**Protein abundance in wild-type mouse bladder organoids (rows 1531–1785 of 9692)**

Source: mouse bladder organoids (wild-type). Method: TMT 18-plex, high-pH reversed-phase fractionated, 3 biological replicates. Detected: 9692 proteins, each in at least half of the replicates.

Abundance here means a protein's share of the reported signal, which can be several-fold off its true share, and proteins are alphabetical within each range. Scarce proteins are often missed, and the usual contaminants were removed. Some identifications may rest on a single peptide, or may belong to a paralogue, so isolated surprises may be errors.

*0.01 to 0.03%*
ATP-binding cassette sub-family F member 3 (Abcf3) [Q8K268]; Lysophosphatidylserine lipase ABHD12 (Abhd12) [Q99LR1]; Short-chain specific acyl-CoA dehydrogenase, mitochondrial (Acads) [Q07417]; Arf-GAP with coiled-coil, ANK repeat and PH domain-containing protein 2 (Acap2) [A0A338P6P6]; Actin-like protein 6A (Actl6a) [Q9Z2N8]; Gamma-adducin (Add3) [Q9QYB5]; Activity-dependent neuroprotector homeobox protein (Adnp) [Q9Z103]; Protein argonaute-2 (Ago2) [Q8CJG0]; S-adenosylhomocysteine hydrolase-like protein 1 (Ahcyl1) [Q80SW1]; Aflatoxin B1 aldehyde reductase member 2 (Akr7a2) [Q8CG76]; Aldehyde dehydrogenase, mitochondrial (Aldh2) [P47738].
Aldehyde dehydrogenase family 3 member B2 (Aldh3b2) [E9Q3E1]; Fructose-bisphosphate aldolase C (Aldoc) [P05063]; Ankyrin repeat and KH domain-containing 1 (Ankhd1) [E9Q1M6]; AP-1 complex subunit mu-1 (Ap1m1) [P35585]; DCC-interacting protein 13-beta (Appl2) [Q8K3G9]; RNA helicase aquarius (Aqr) [A2AQA7]; ADP-ribosylation factor 6 (Arf6) [P62331]; ADP-ribosylation factor GTPase-activating protein 1 (Arfgap1) [Q9EPJ9]; Rho GTPase-activating protein 18 (Arhgap18) [Q8K0Q5]; Rho GTPase-activating protein 35 (Arhgap35) [Q91YM2]; Rho guanine nucleotide exchange factor 10-like protein (Arhgef10l) [A2AWP8].
Rho guanine nucleotide exchange factor 12 (Arhgef12) [Q8R4H2]; Rho guanine nucleotide exchange factor 16 (Arhgef16) [Q3U5C8]; Rho guanine nucleotide exchange factor 18 (Arhgef18) [A0A5F8MPF6]; Rho guanine nucleotide exchange factor 5 (Arhgef5) [E9Q7D5]; Actin-related protein 2/3 complex subunit 1A (Arpc1a) [Q9R0Q6]; Actin-related protein 2/3 complex subunit 5-like protein (Arpc5l) [Q9D898]; ATP synthase F(0) complex subunit e, mitochondrial (Atp5me) [Q06185]; ATP synthase F(0) complex subunit g, mitochondrial (Atp5mg) [Q9CPQ8]; Ataxin-2 (Atxn2) [E9QM77]; Large proline-rich protein BAG6 (Bag6) [Q9Z1R2]; Bcl-2-like protein 13 (Bcl2l13) [P59017].
Breakpoint cluster region protein (Bcr) [Q6PAJ1]; Bromodomain PHD finger transcription factor (Bptf) [A2A654]; Bromodomain-containing protein 4 (Brd4) [Q9ESU6]; Carbonic anhydrase 13 (Ca13) [Q9D6N1]; Peripheral plasma membrane protein CASK (Cask) [O70589]; Coiled-coil domain-containing protein 6 (Ccdc6) [D3YZP9]; CD151 antigen (Cd151) [O35566]; Cell division cycle protein 16 homolog (Cdc16) [Q8R349]; Parafibromin (Cdc73) [Q8JZM7]; Pyrethroid hydrolase Ces2e (Ces2e) [Q8BK48]; Calcium homeostasis endoplasmic reticulum protein (Cherp) [G5E8I8].
CLIP-associating protein 2 (Clasp2) [E9Q8N5]; ATP-dependent Clp protease ATP-binding subunit clpX-like, mitochondrial (Clpx) [Q6P8N8]; CCR4-NOT transcription complex subunit 3 (Cnot3) [Q8K0V4]; Conserved oligomeric Golgi complex subunit 7 (Cog7) [Q3UM29]; Procollagen galactosyltransferase 1 (Colgalt1) [Q8K297]; Oxygen-dependent coproporphyrinogen-III oxidase, mitochondrial (Cpox) [P36552]; Cleavage and polyadenylation specificity factor subunit 2 (Cpsf2) [O35218]; Peroxisomal carnitine O-octanoyltransferase (Crot) [Q9DC50]; Cleavage stimulation factor subunit 2 (Cstf2) [Q8BIQ5]; RNA polymerase-associated protein CTR9 homolog (Ctr9) [Q62018]; Cathepsin B (Ctsb) [P10605].
Coxsackievirus and adenovirus receptor homolog (Cxadr) [P97792]; Lipoamide acyltransferase component of branched-chain alpha-keto acid dehydrogenase complex, mitochondrial (Dbt) [P53395]; DDRGK domain-containing protein 1 (Ddrgk1) [Q80WW9]; RNA helicase (Ddx24) [F8WJA0]; Dehydrogenase/reductase SDR family member 1 (Dhrs1) [Q99L04]; RNA helicase (Dhx38) [Q80X98]; Endoribonuclease Dicer (Dicer1) [F8VQ54]; Death-inducer obliterator 1 (Dido1) [Q8C9B9]; Dihydrolipoyllysine-residue acetyltransferase component of pyruvate dehydrogenase complex, mitochondrial (Dlat) [Q8BMF4]; DnaJ homolog subfamily C member 9 (Dnajc9) [Q91WN1]; Endothelial differentiation-related factor 1 (Edf1) [Q9JMG1].
Eukaryotic translation initiation factor 4E (Eif4e) [P63073]; Zinc phosphodiesterase ELAC protein 2 (Elac2) [Q80Y81]; Elongin-C (Eloc) [P83940]; Epidermal growth factor receptor substrate 15 (Eps15) [P42567]; Endoplasmic reticulum-Golgi intermediate compartment protein 1 (Ergic1) [A0A494BAK4]; Exocyst complex component 1 (Exoc1) [Q5PPR2]; Exocyst complex component 5 (Exoc5) [Q3TPX4]; FAS-associated factor 2 (Faf2) [Q3TDN2]; Protein FAM50A (Fam50a) [Q9WV03]; rRNA 2'-O-methyltransferase fibrillarin (Fbl) [P35550]; Fermitin family homolog 1 (Fermt1) [P59113].
Pre-mRNA 3'-end-processing factor FIP1 (Fip1l1) [Q9D824]; Peptidyl-prolyl cis-trans isomerase FKBP9 (Fkbp9) [Q9Z247]; Synaptic functional regulator FMR1 (Fmr1) [E9QAT0]; Fos-related antigen 2 (Fosl2) [P47930]; Forkhead box protein K1 (Foxk1) [P42128]; Fragile X mental retardation syndrome-related protein 2 (Fxr2) [Q6P5B5]; Transcriptional repressor p66 alpha (Gatad2a) [E9QMN5]; ATPase GET3 (Get3) [O54984]; GTPase IMAP family member 5 (Gimap5) [Q8BWF2]; Glyoxylate reductase 1 homolog (Glyr1) [D3YYT1]; Predicted gene 20521 (Gm20521) [D3Z5F7].
Golgi-associated PDZ and coiled-coil motif-containing protein (Gopc) [Q8BH60]; Golgi SNAP receptor complex member 1 (Gosr1) [O88630]; Alanine aminotransferase 1 (Gpt) [Q8QZR5]; Glutathione S-transferase Mu 2 (Gstm2) [P15626]; General transcription factor IIF subunit 1 (Gtf2f1) [Q3THK3]; GTP-binding protein 4 (Gtpbp4) [Q99ME9]; Histone H4 (H4c1) [P62806]; Hepatoma-derived growth factor-related protein 2 (Hdgfl2) [Q3UMU9]; HEAT repeat-containing protein 5B (Heatr5b) [Q8C547]; Probable E3 ubiquitin-protein ligase HERC4 (Herc4) [Q6PAV2]; Protein HEXIM1 (Hexim1) [Q8R409].
Signal peptide peptidase (Hm13) [Q9D8V0]; Heterogeneous nuclear ribonucleoprotein L-like (Hnrnpll) [Q921F4]; Heterogeneous nuclear ribonucleoprotein R (Hnrnpr) [Q8VHM5]; Protein Hook homolog 1 (Hook1) [Q8BIL5]; Hydroxysteroid dehydrogenase-like protein 2 (Hsdl2) [Q2TPA8]; Heat shock 70 kDa protein 14 (Hspa14) [Q99M31]; Basement membrane-specific heparan sulfate proteoglycan core protein (Hspg2) [B1B0C7]; Huntingtin (Htt) [G3X9H5]; Protein Red (Ik) [Q9Z1M8]; Integrator complex subunit 3 (Ints3) [A0A0G2JFJ6]; Protein IWS1 homolog (Iws1) [Q8C1D8].
Kinesin-like protein KIF13A (Kif13a) [F8VQ75]; Chromosome-associated kinesin KIF4 (Kif4) [P33174]; Kinesin heavy chain isoform 5A (Kif5a) [P33175]; Kinetochore-associated protein 1 (Kntc1) [Q8C3Y4]; Endoribonuclease LACTB2 (Lactb2) [Q99KR3]; Laminin subunit alpha-5 (Lama5) [Q61001]; Leucyl-cystinyl aminopeptidase (Lnpep) [Q8C129]; Lanosterol synthase (Lss) [Q8BLN5]; Acyl-protein thioesterase 2 (Lypla2) [Q9WTL7]; MICAL-like protein 1 (Micall1) [Q8BGT6]; MMS19 nucleotide excision repair protein homolog (Mms19) [Q9D071].
Protein MON2 homolog (Mon2) [Q80TL7]; MAGUK p55 subfamily member 7 (Mpp7) [G5E8S8]; Double-strand break repair protein MRE11 (Mre11) [Q61216]; Large ribosomal subunit protein bL12m (Mrpl12) [Q9DB15]; Large ribosomal subunit protein mL37 (Mrpl37) [Q921S7]; Large ribosomal subunit protein mL41 (Mrpl41) [Q9CQN7]; N-alpha-acetyltransferase 50 (Naa50) [Q6PGB6]; NEDD8-activating enzyme E1 regulatory subunit (Nae1) [Q8VBW6]; Neuroblastoma-amplified sequence (Nbas) [E9Q411]; Condensin complex subunit 2 (Ncaph) [Q8C156]; Serine/threonine-protein kinase Nek7 (Nek7) [Q9ES74].
Cysteine desulfurase (Nfs1) [Q9Z1J3]; NFU1 iron-sulfur cluster scaffold homolog, mitochondrial (Nfu1) [Q9QZ23]; NmrA-like family domain-containing protein 1 (Nmral1) [D3YU12]; Nuclear pore complex protein Nup50 (Nup50) [Q9JIH2]; Nuclear pore complex protein Nup54 (Nup54) [Q8BTS4]; Nuclear valosin-containing protein-like (Nvl) [Q9DBY8]; Nucleoredoxin (Nxn) [P97346]; OCIA domain-containing protein 2 (Ociad2) [Q9D8W7]; Serine/threonine-protein kinase OSR1 (Oxsr1) [Q6P9R2]; Protein kinase C and casein kinase II substrate protein 3 (Pacsin3) [Q99JB8]; RNA polymerase II-associated factor 1 homolog (Paf1) [Q8K2T8].
Palmdelphin (Palmd) [A0A0R4J0J0]; Poly(A) polymerase alpha (Papola) [Q61183]; Par-3 (Partitioning defective 3) homolog (C. elegans) (Pard3) [A5D6P2]; InaD-like protein (Patj) [Q63ZW7]; Poly(rC)-binding protein 2 (Pcbp2) [A0A2R8VHP9]; Phosphoenolpyruvate carboxykinase (GTP) (Pck2) [A0A0R4J0G0]; PEST proteolytic signal-containing nuclear protein (Pcnp) [Q6P8I4]; Pericentrin (Pcnt) [F8VPV0]; Choline-phosphate cytidylyltransferase A (Pcyt1a) [P49586]; CTP:phosphoethanolamine cytidylyltransferase (Pcyt2) [A2ABY3]; PDZ domain-containing protein 8 (Pdzd8) [B9EJ80].
Inactive tyrosine-protein kinase PEAK1 (Peak1) [Q69Z38]; Xaa-Pro dipeptidase (Pepd) [Q11136]; Prefoldin subunit 5 (Pfdn5) [Q9WU28]; Serine/threonine-protein phosphatase PGAM5, mitochondrial (Pgam5) [Q8BX10]; 6-phosphogluconolactonase (Pgls) [Q9CQ60]; 1-phosphatidylinositol 4,5-bisphosphate phosphodiesterase gamma-1 (Plcg1) [Q62077]; Pleckstrin homology domain-containing family A member 7 (Plekha7) [A0A0U1RPA0]; Pleiotropic regulator 1 (Plrg1) [Q922V4]; Bifunctional polynucleotide phosphatase/kinase (Pnkp) [Q9JLV6]; DNA-directed RNA polymerase I subunit RPA1 (Polr1a) [O35134]; Processing of precursor 1, ribonuclease P/MRP family, (S. cerevisiae) (Pop1) [Q9D4G5].
Inorganic pyrophosphatase 2, mitochondrial (Ppa2) [Q91VM9]; Amidophosphoribosyltransferase (Ppat) [Q8CIH9]; Protein phosphatase methylesterase 1 (Ppme1) [Q8BVQ5]; Serine/threonine-protein phosphatase PP1-alpha catalytic subunit (Ppp1ca) [P62137]; Neurabin-2 (Ppp1r9b) [Q6R891]; Calcineurin subunit B type 1 (Ppp3r1) [Q63810]; Serine/threonine-protein phosphatase 6 regulatory subunit 3 (Ppp6r3) [G5E8R4]; Protein kinase, cAMP dependent regulatory, type II alpha (Prkar2a) [Q8K1M3]; cAMP-dependent protein kinase type II-beta regulatory subunit (Prkar2b) [P31324]; DNA-dependent protein kinase catalytic subunit (Prkdc) [P97313]; Proteasome activator complex subunit 2 (Psme2) [P97372].
Phosphoserine phosphatase (Psph) [Q99LS3]; Tyrosine-protein phosphatase non-receptor type 6 (Ptpn6) [P29351]; Receptor-type tyrosine-protein phosphatase F (Ptprf) [A2A8L5]; tRNA pseudouridine synthase Pus10 (Pus10) [Q9D3U0]; Apoptosis-associated speck-like protein containing a CARD (Pycard) [Q9EPB4]; Pyrroline-5-carboxylate reductase 3 (Pycr3) [Q9DCC4]; Ras-related protein Rab-8A (Rab8a) [P55258]; Rab GTPase-binding effector protein 2 (Rabep2) [Q91WG2]; Ras-related protein Ral-B (Ralb) [Q9JIW9]; RAS p21 protein activator 1 (Rasa1) [E9PYG6]; Ribonucleoprotein PTB-binding 1 (Raver1) [Q9CW46].
RNA-binding protein 10 (Rbm10) [Q99KG3]; RNA-binding protein 12 (Rbm12) [Q8R4X3]; RNA-binding protein 28 (Rbm28) [Q8CGC6]; RNA-binding motif protein 6 (Rbm6) [S4R1W5]; Replication factor C subunit 1 (Rfc1) [A0A0N5E9G7]; Ras and Rab interactor 1 (Rin1) [A0A2C9F2A2]; Ribosomal protein S6 kinase alpha-4 (Rps6ka4) [Q9Z2B9]; Ras-related protein R-Ras2 (Rras2) [P62071]; Ribonucleoside-diphosphate reductase subunit M2 (Rrm2) [P11157]; RNA polymerase-associated protein RTF1 homolog (Rtf1) [A2AQ19]; SAP domain-containing ribonucleoprotein (Sarnp) [Q9D1J3].
Scinderin (Scin) [Q60604]; SCY1-like protein 2 (Scyl2) [G5E8J9]; Endophilin-B2 (Sh3glb2) [Q8R3V5]; SH3 and PX domain-containing protein 2A (Sh3pxd2a) [O89032]; Superkiller complex protein 2 (Skic2) [Q6NZR5]; Small acidic protein (Smap) [Q9R0P4]; Synaptosomal-associated protein 47 (Snap47) [Q8R570]; U2 small nuclear ribonucleoprotein B'' (Snrpb2) [Q9CQI7]; Vesicle-fusing ATPase (Spata5) [A0A0A0MQ80]; Serine palmitoyltransferase 1 (Sptlc1) [O35704]; Serine palmitoyltransferase 2 (Sptlc2) [P97363].
sp[3]; sp[9]; Sulfide:quinone oxidoreductase, mitochondrial (Sqor) [Q9R112]; Sorcin (Sri) [Q6P069]; Serine/arginine-rich splicing factor 6 (Srsf6) [Q3TWW8]; Cohesin subunit SA-1 (Stag1) [Q9D3E6]; Signal transducer and activator of transcription 3 (Stat3) [P42227]; Stromal interaction molecule 1 (Stim1) [A0A1B0GRA5]; Non-specific serine/threonine protein kinase (Stk3) [A0A2I3BQE0]; Stomatin (Stom) [P54116]; Tubulin-folding cofactor C (Tbcc) [A0A0R4J0M1].
Very-long-chain enoyl-CoA reductase (Tecr) [Q9CY27]; Triokinase/FMN cyclase (Tkfc) [Q8VC30]; Transmembrane 9 superfamily member 4 (Tm9sf4) [Q8BH24]; TATA element modulatory factor (Tmf1) [B9EKI3]; Mitochondrial import receptor subunit TOM40 homolog (Tomm40) [Q9QYA2]; DNA topoisomerase 3-beta-1 (Top3b) [Q9Z321]; Tropomyosin alpha-3 chain (Tpm3) [E9Q7Q3]; Tripartite motif-containing protein 16 (Trim16) [Q99PP9]; Tubulin alpha-1A chain (Tuba1a) [P68369]; Tubulin beta-2A chain (Tubb2a) [Q7TMM9]; Thioredoxin domain-containing protein 17 (Txndc17) [Q9CQM5].
Thioredoxin domain-containing protein 5 (Txndc5) [E9PXX7]; Uveal autoantigen with coiled-coil domains and ankyrin repeats (Uaca) [Q8CGB3]; UDP-N-acetylhexosamine pyrophosphorylase (Uap1) [Q91YN5]; Ubiquitin-conjugating enzyme E2 K (Ube2k) [P61087]; Ubiquitin-protein ligase E3C (Ube3c) [Q80U95]; Ubiquilin-2 (Ubqln2) [Q9QZM0]; Ubiquitin recognition factor in ER-associated degradation protein 1 (Ufd1) [P70362]; Regulator of nonsense transcripts 2 (Upf2) [A2AT37]; Ubiquitin carboxyl-terminal hydrolase 34 (Usp34) [Q6ZQ93]; Ubiquitin carboxyl-terminal hydrolase 8 (Usp8) [A2AI52]; Small subunit processome component 20 homolog (Utp20) [Q5XG71].
Vacuole membrane protein 1 (Vmp1) [Q99KU0]; Intermembrane lipid transfer protein VPS13A (Vps13a) [Q5H8C4]; Vacuolar protein sorting-associated protein 45 (Vps45) [P97390]; Visinin-like protein 1 (Vsnl1) [P62761]; WASH complex subunit 5 (Washc5) [Q8C2E7]; WD repeat-containing protein 26 (Wdr26) [A0A494BB75]; pre-mRNA 3' end processing protein WDR33 (Wdr33) [Q8K4P0]; 5'-3' exoribonuclease 1 (Xrn1) [F8VQ87]; Synaptobrevin homolog YKT6 (Ykt6) [Q9CQW1]; Zinc finger CCCH domain-containing protein 18 (Zc3h18) [G3X8T2]; Cytoplasmic 60S subunit biogenesis factor ZNF622 (Znf622) [Q91VY9].
Zinc finger protein 706 (Znf706) [Q9D115]; Zinc finger ZZ-type and EF-hand domain-containing protein 1 (Zzef1) [E9Q5W5].